Proteins co-purifying with the catalytically inactive Legionella effector SidL-H571A versus GFP in human HEK293T cells

SidL is an effector protein that the bacterium Legionella pneumophila injects into host cells. Although it was previously reported as a translation inhibitor, this study finds that it adenylates the glycolytic intermediate 3-phosphoglycerate. This disrupts glycolysis and blocks the nutrient-sensing regulator mTORC1, which is proposed to inhibit translation indirectly. Human HEK293T cells were transfected with 3xFLAG-tagged SidL carrying the H571A substitution, which makes the enzyme inactive, or with 3xFLAG-GFP as a control bait. Anti-FLAG pull-downs eluted with FLAG peptide were then compared by label-free proteomics.

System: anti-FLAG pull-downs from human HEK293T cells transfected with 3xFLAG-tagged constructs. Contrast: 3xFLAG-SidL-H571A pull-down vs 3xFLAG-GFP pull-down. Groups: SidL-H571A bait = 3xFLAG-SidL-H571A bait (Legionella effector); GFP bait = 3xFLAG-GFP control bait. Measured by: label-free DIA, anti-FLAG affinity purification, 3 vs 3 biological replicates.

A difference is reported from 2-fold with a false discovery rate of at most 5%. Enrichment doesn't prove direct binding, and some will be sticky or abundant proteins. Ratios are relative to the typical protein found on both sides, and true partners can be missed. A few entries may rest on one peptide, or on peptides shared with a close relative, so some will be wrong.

Of 587 proteins compared, 66 were enriched.

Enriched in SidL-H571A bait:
ACTB (Actin, cytoplasmic 1): 620x, 3/3 agree; DHX15 (ATP-dependent RNA helicase DHX15): 7.4x, 3/3 agree; MRPL9 (Large ribosomal subunit protein bL9m): 6x, 2/2 agree; RTCB (RNA-splicing ligase RtcB homolog): 5.3x, 3/3 agree; RUVBL2 (RuvB-like 2): 5.2x, 3/3 agree; RUVBL1 (RuvB-like 1): 5x, 3/3 agree; HSPA1L (Heat shock 70 kDa protein 1-like): 3.8x, 3/3 agree; HSPA8 (Heat shock cognate 71 kDa protein): 3.8x, 3/3 agree; HSPA5 (Endoplasmic reticulum chaperone BiP): 3.5x, 3/3 agree; HSPA1A/HSPA1B (Heat shock 70 kDa protein 1A): 3.1x, 3/3 agree; PARK7 (Parkinson disease protein 7): 3x, 3/3 agree.

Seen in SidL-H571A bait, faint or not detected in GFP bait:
AP3B1 (AP-3 complex subunit beta-1): 3/3 replicates; HEATR3 (HEAT repeat-containing protein 3): 3/3 replicates; CCDC91 (Coiled-coil domain-containing protein 91): 3/3 replicates; ACTR2 (Actin-related protein 2): 3/3 replicates; TMOD3 (Tropomodulin-3): 3/3 replicates; BAIAP2 (BAR/IMD domain-containing adapter protein 2): 3/3 replicates; GLUL (Glutamine synthetase): 3/3 replicates; SNAP29 (Synaptosomal-associated protein 29): 3/3 replicates; CKAP4 (Cytoskeleton-associated protein 4): 3/3 replicates; SYPL1 (Synaptophysin-like protein 1): 3/3 replicates; CFAP298 (Cilia- and flagella-associated protein 298): 3/3 replicates; PSMB3 (Proteasome subunit beta type-3): 3/3 replicates; GDPD3 (Lysophospholipase D GDPD3): 3/3 replicates; USP11 (Ubiquitin carboxyl-terminal hydrolase 11): 3/3 replicates; PPP2CA/PPP2CB (Serine/threonine-protein phosphatase 2A catalytic subunit alpha isoform): 3/3 replicates; ACTG1 (Actin, cytoplasmic 2): 3/3 replicates; RNASE7 (Ribonuclease 7): 3/3 replicates; DYNLL1 (Dynein light chain 1, cytoplasmic): 3/3 replicates; STX12 (Syntaxin-12): 3/3 replicates; TRMT112 (Multifunctional methyltransferase subunit TRM112-like protein): 3/3 replicates; ELOB (Elongin-B): 3/3 replicates; DLST (Dihydrolipoyllysine-residue succinyltransferase component of 2-oxoglutarate dehydrogenase complex, mitochondrial): 3/3 replicates; ARPC4 (Actin-related protein 2/3 complex subunit 4): 3/3 replicates; RPL22L1 (Ribosomal protein eL22-like): 3/3 replicates.
ALAD (Delta-aminolevulinic acid dehydratase): 3/3 replicates; SYNGR2 (Synaptogyrin-2): 3/3 replicates; ZGPAT (Zinc finger CCCH-type with G patch domain-containing protein): 3/3 replicates; MRPL46 (Large ribosomal subunit protein mL46): 3/3 replicates; DYNC1H1 (Cytoplasmic dynein 1 heavy chain 1): 3/3 replicates; XRCC6 (X-ray repair cross-complementing protein 6): 3/3 replicates; GLRX (Glutaredoxin-1): 3/3 replicates; USP7 (Ubiquitin carboxyl-terminal hydrolase 7): 3/3 replicates; RPS28 (Small ribosomal subunit protein eS28): 3/3 replicates; PDIA6 (Protein disulfide-isomerase A6): 3/3 replicates; ANP32B (Acidic leucine-rich nuclear phosphoprotein 32 family member B): 3/3 replicates; LYPD5 (Ly6/PLAUR domain-containing protein 5): 3/3 replicates; PKP3 (Plakophilin-3): 3/3 replicates; PCNA (Proliferating cell nuclear antigen): 3/3 replicates; CHCHD7 (Coiled-coil-helix-coiled-coil-helix domain-containing protein 7): 3/3 replicates; TCEAL1 (Transcription elongation factor A protein-like 1): 3/3 replicates; SRP14 (Signal recognition particle 14 kDa protein): 3/3 replicates; DCAF8 (DDB1- and CUL4-associated factor 8): 3/3 replicates; LRP1 (Prolow-density lipoprotein receptor-related protein 1): 3/3 replicates; HDAC1/HDAC2 (Histone deacetylase 1): 3/3 replicates; MRPL48 (Large ribosomal subunit protein mL48): 3/3 replicates; CDKN2A (Cyclin-dependent kinase inhibitor 2A): 3/3 replicates; NUDT21 (Cleavage and polyadenylation specificity factor subunit 5): 3/3 replicates; PRAF2 (PRA1 family protein 2): 3/3 replicates.
PTCD3 (Small ribosomal subunit protein mS39): 3/3 replicates; MRPL18 (Large ribosomal subunit protein uL18m): 3/3 replicates; MCM3 (DNA replication licensing factor MCM3): 3/3 replicates; AIMP1 (Aminoacyl tRNA synthase complex-interacting multifunctional protein 1): 3/3 replicates; MRPL37 (Large ribosomal subunit protein mL37): 3/3 replicates; PTPRF (Receptor-type tyrosine-protein phosphatase F): 3/3 replicates; GADD45GIP1 (Large ribosomal subunit protein mL64): 3/3 replicates.

Cytoplasmic actin is by far the most enriched partner, in line with actin's inclusion in the enzyme reactions and a predicted SidL–actin complex. Hsp70-family chaperones and the RUVBL1/RUVBL2 AAA+ ATPases are common partners of overexpressed foreign proteins and may reflect folding of the bait rather than a specific function. The three replicates per bait are separate dishes of the same cell line, not independent biological samples.